## Ornithine aminotransferase, mitochondrial (Oat), Rattus norvegicus

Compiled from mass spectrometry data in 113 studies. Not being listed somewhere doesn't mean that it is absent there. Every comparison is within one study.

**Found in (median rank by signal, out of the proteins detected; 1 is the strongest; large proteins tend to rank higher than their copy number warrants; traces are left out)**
• bone marrow mesenchymal stromal cells; rank 120 of 7300 (1 study)
• RCS cells; rank 150 of 3400 (1 study)
• kidney; rank 180 of 4000 (6 studies, 49 to 280)
• kidney tubules; rank 220 of 5900 (1 study)
• submandibular gland; rank 260 of 4700 (1 study)
• atrial cardiomyocytes; rank 260 of 4400 (1 study)
• glomerulus; rank 330 of 6200 (1 study)
• NR8383 cells; rank 280 of 3700 (2 studies, 190 to 360)
• cardiac fibroblasts; rank 260 of 2800 (1 study)
• cortical neurons; rank 300 of 3300 (2 studies, 290 to 300)
• right atrium; rank 390 of 5700 (1 study)
• left atrium; rank 410 of 5600 (1 study)
• liver; rank 330 of 3300 (13 studies, middle half 230 to 430)
• astrocytes; rank 300 of 2200 (2 studies, 130 to 460)
• NR8383 macrophages; rank 240 of 1300 (1 study)
• cardiomyocyte-neuron co-culture; rank 330 of 2500 (1 study)
• left ventricle; rank 510 of 5400 (1 study)
• cardiomyocytes; rank 420 of 3500 (4 studies, 280 to 1000)
• INS-1E cells; rank 640 of 6300 (2 studies, 420 to 870)
• C6 cells; rank 260 of 1100 (2 studies, 140 to 390)
• primary hepatocytes; rank 380 of 2200 (1 study)
• Sertoli cells; rank 580 of 4400 (1 study)
• visual cortex; rank 410 of 1900 (1 study)
• cultured neuronal cells; rank 740 of 6300 (1 study)
• medial amygdala; rank 660 of 4500 (1 study)
• nucleus accumbens; rank 760 of 5900 (2 studies, 420 to 1100)
• right ventricle; rank 560 of 3200 (2 studies, 480 to 630)
• cochlea; rank 450 of 2000 (1 study)
• heart ventricle; rank 470 of 2100 (1 study)
• INS-1 cells; rank 720 of 5000 (1 study)
• oligodendrocyte precursor cells; rank 630 of 3400 (1 study)
• brain; rank 640 of 3200 (9 studies, middle half 400 to 760)
• heart primordium; rank 1000 of 7200 (1 study)
• primitive heart tube; rank 1000 of 7100 (1 study)
• frontal cortex; rank 980 of 5800 (2 studies, 390 to 1600)
• lateral septum; rank 800 of 3800 (1 study)
• trigeminal ganglion; rank 920 of 4800 (1 study)
• thymus; rank 840 of 3800 (1 study)
• colon; rank 590 of 1800 (1 study)
• lung; rank 1000 of 5100 (3 studies, 810 to 1300)
• hippocampus; rank 930 of 4200 (10 studies, middle half 800 to 980)
• INS-1 832/13 cells; rank 810 of 3200 (1 study)
• neocortex; rank 820 of 3300 (1 study)
• intestinal fluid; rank 320 of 480 (1 study)
• skin; rank 410 of 780 (1 study)
• cerebellar white matter; rank 1000 of 4900 (1 study)
• heart; rank 710 of 2100 (13 studies, middle half 600 to 830)
• neurointermediate lobe of pituitary; rank 1300 of 7400 (2 studies, 910 to 1700)
• medial prefrontal cortex; rank 1000 of 4500 (1 study)
• heart left ventricle; rank 920 of 3300 (4 studies, 670 to 1600)
• cerebellum molecular layer; rank 1100 of 5100 (1 study)
• retina; rank 440 of 690 (1 study)
• ovary; rank 900 of 2400 (1 study)
• testis; rank 1000 of 3000 (4 studies, 230 to 1200)
• skeletal muscle; rank 960 of 2600 (2 studies, 800 to 1100)
• spermatocytes; rank 1300 of 4300 (1 study)
• spinal cord; rank 1500 of 5500 (4 studies, 940 to 2800)
• prostate; rank 1300 of 3900 (1 study)
• spleen; rank 1100 of 2600 (1 study)
• PC12 cells; rank 1300 of 3700 (2 studies, 910 to 1600)
• spinal dorsal horn; rank 1000 of 1700 (1 study)
• spermatids; rank 2100 of 4200 (1 study)
• cerebral cortex; rank 2100 of 3900 (1 study)

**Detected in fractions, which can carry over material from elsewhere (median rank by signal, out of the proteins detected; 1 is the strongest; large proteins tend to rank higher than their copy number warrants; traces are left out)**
• juxtamedullary renal cortex, depleted of abundant proteins; rank 59 of 1500 (1 study)
• INS-1E cells, membranes; rank 230 of 9300 (1 study)
• cardiomyocytes, membranes and myofilaments; rank 100 of 1500 (1 study)
• prefrontal cortex, cytosol; rank 110 of 1200 (2 studies, 110 to 120)
• outer renal cortex, depleted of abundant proteins; rank 130 of 1500 (1 study)
• kidney, mitochondria; rank 120 of 810 (1 study)
• prefrontal cortex, synaptosol; rank 130 of 850 (1 study)
• cultured neurons, membranes; rank 240 of 2300 (1 study)
• prefrontal cortex, non-synaptic mitochondria; rank 170 of 960 (1 study)
• L6 myoblasts, membranes; rank 510 of 6200 (1 study)
• prefrontal cortex, synaptosomes; rank 290 of 1800 (1 study)
• hippocampus, synaptosomes; rank 380 of 2100 (1 study)
• hippocampus, synaptoneurosomes; rank 560 of 3800 (1 study)
• INS-1E cells, nucleus; rank 1300 of 9300 (1 study)
• frontal cortex, synaptosomes; rank 1200 of 6700 (1 study)
• striatum, membranes; rank 710 of 2400 (1 study)

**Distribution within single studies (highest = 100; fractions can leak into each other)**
• kidney 100, liver 19, brain 14, heart 10, down to spleen 3
• kidney 100, lung 7, testis 6, skeletal muscle 6
• kidney 100, liver 51, brain 40, testis 32
• angiotumoroids 100, microvascular fragment spheroids 37, tumor cell spheroids 34
• fractions of INS-1E cells: membranes 100, whole 57, nucleus 22, cytoplasm 1

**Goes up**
• angiotumoroid (tumor cells plus microvascular fragments) vs tumor cell spheroid, in angiotumoroids of primary rat breast tumor cells co-cultured with adipose-derived microvascular fragments in low-attachment culture vs spheroids of primary rat breast tumor cells grown in low-attachment culture: 2.7x (n=4)
• angiotumoroid (tumor cells plus microvascular fragments) vs microvascular fragment spheroid, in angiotumoroids of primary rat breast tumor cells co-cultured with adipose-derived microvascular fragments in low-attachment culture vs spheroids of rat adipose-derived microvascular fragments grown in low-attachment culture: 2.7x (n=4)
• bronchopulmonary dysplasia model with vehicle vs sham, in lungs of neonatal rats: 1.7x (n=6)

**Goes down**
• 3 days of differentiation vs undifferentiated myoblasts, in membrane-enriched fraction of rat L6 myoblast cell line differentiated into myotubes: 1.4x (n=3)
• pork protein diet vs casein diet, in liver of male Sprague-Dawley rats: 2x (n=10)
• ZSF1 obese HFpEF vs WKY control, in liver of rats: 2.7x (n=5)

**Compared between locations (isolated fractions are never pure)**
• C6 glioma cells vs astrocytes, in Rattus norvegicus: 3.1x higher (n=11)
• cytoplasm vs total lysate, in Rattus norvegicus INS-1E cells: 44x lower (n=3)
• nucleus vs total lysate, in Rattus norvegicus INS-1E cells: 2.8x lower (n=3)
• kidney vs lung, in Rattus norvegicus: 19x higher (n=8, technical repeats)
• kidney vs liver, in Rattus norvegicus: 1.9x higher (n=3)
• tubules vs glomeruli, after ex vivo perifusion, in Rattus norvegicus: 2.3x higher (n=3)
• lung vs kidney, in Rattus norvegicus: 14x lower (n=4)
• skeletal muscle vs liver, both fresh frozen, in Rattus norvegicus: 8.6x lower (n=4)
• leg muscle vs kidney, in Rattus norvegicus: 15x lower (n=4)
• testis vs liver, both fresh frozen, in Rattus norvegicus: 6.9x lower (n=4)
• testis vs kidney, in Rattus norvegicus: 15x lower (n=4)